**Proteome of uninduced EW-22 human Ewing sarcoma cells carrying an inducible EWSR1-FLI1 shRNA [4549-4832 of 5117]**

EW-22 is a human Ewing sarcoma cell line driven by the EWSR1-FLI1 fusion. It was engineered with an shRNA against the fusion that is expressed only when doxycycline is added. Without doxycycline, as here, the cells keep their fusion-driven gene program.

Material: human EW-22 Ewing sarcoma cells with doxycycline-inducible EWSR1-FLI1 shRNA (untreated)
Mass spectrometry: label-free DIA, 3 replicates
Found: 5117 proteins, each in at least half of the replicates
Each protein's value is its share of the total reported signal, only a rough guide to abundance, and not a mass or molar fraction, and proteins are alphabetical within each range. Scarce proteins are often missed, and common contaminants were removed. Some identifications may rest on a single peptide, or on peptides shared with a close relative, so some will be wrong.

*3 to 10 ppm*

ABL1
ABL2
ANTXR1
ARHGEF15
ATG4C
BAD
BCHE
BCL7C
BTK
BUD13
C18orf21
C1orf198
C5orf22
CAMK4
CAMLG
CBX2
CDK13
CDK3
CDKN2A
CHML
CHTF18
CIAO2A
COIL
COX20
CPQ
CRLF3
CSNK1D
DKK1
DNAJC16
DNAJC17
DNAJC21
DNASE1L1
DOLPP1
DPCD
DUSP23
DYNLRB1
ECD
EIPR1
EMILIN2
EPN2
FAM169A
FAT1
FBRSL1
FHL2
GBE1
GDAP2
GMPR
GSTZ1
GTPBP3
H1-2
HAX1
HEATR5A
HINT3
HPCAL1
HSD3B1
IFI44
IL16
IL1RL1
ISCA1
KATNB1
KIFAP3
KNTC1
LIMS1
LLGL2
LPGAT1
MAP1LC3A
MAPK7
MBD2
MED12
MED30
MGAM2
MICOS10
MPHOSPH8
MRPL51
MRPL57
MRPS24
MTMR10
MX2
MXRA7
MYD88
NCKAP1L
NDC80
NDUFC2
NFXL1
NFYB
NSRP1
OAS3
PAPSS2
PARD6B
PCBD1
PCCB
PCOLCE
PHC3
PLTP
POLE4
PPP4R3B
PTPN7
RAB12
RAB3A
RAC2
RAI1
RANBP6
RBFOX2
RBMS1
RBMS2
REXO4
RFT1
RNF214
RRP15
RWDD4
RXRB
SDR39U1
SERPINE2
SETD7
SHANK2
SHPRH
SIRT1
SLC25A17
SLC9A6
SLU7
SMAD5
SMUG1
SNF8
SPC25
SRGAP1
SULT1A1
SYT15
TACC1
TCF12
TCP11L1
TDRD3
TERF2
THADA
THAP11
TINF2
TP53I11
TRAPPC11
TRPM4
TSPAN6
TSSC4
TUBGCP6
UBE3B
UQCR11
VMA12
VPS37B
WASF1
WASHC2C
YIPF3
ZBTB34
ZFPL1
ZKSCAN1
ZMAT2
ZNF579
ZSCAN20

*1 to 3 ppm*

A1CF
ADAP2
ADGRA3
ADGRE5
ADGRG2
ALOX5
AMBRA1
ANAPC5
ANKMY2
ANKRD52
APH1A
ARF3
ARHGEF11
ASB6
ATP1B1
BACE2
BNIP3L
BRD8
C1orf52
CAMKV
CASP2
CBX6
CCDC117
CDCA5
CERS4
CGNL1
CHMP4BP1
CHUK
CLASRP
CNTN3
CRELD2
CTNNAL1
DENND5A
DES
DGKB
DNAJB12
DOLK
DSCC1
DSN1
EPHB1
EVC
GARIN4
GATM
GBP1
GCSH
GEMIN8
GIMAP8
GNB1L
GPD1L
GRAMD4
GTF2IRD1
HECTD4
HSD17B7
IFRD2
IGF1R
ING3
ITFG1
KBTBD11
KDM6A
KIF16B
KIN
LARP6
LRCH1
LRCH2
LTBP1
MBD1
MED8
MFSD1
Mgu
MPP2
MT-ND6
MTFR1L
NAXD
NCOA3
NEXN
NFIX
NFKBIA
NOL12
OBI1
OFD1
OTULIN
PDCD2
PEA15
PHKG2
PHYKPL
PIK3C2B
PLCL2
PLXDC1
PPP2R2D
PRMT7
PTDSS2
PTS
PXMP2
RAB27B
RBM4B
RLF
RRAGA
RTKN
RTN4IP1
SCLY
SCRN3
SEZ6L2
SLC35F6
SLC44A1
SMARCD3
SPIN4
STARD9
STON1
TAF7
TAOK2
TBC1D17
TBCEL
TBPL1
THAP12
TIMM22
TIMMDC1
TMEM132A
TRAF2
TRAF3IP1
TTC39C
UBE2J1
UQCC6
UQCRH
VANGL1
VWA5A
WNT5A
YBX2
ZFAND5
ZNF451
ZNF516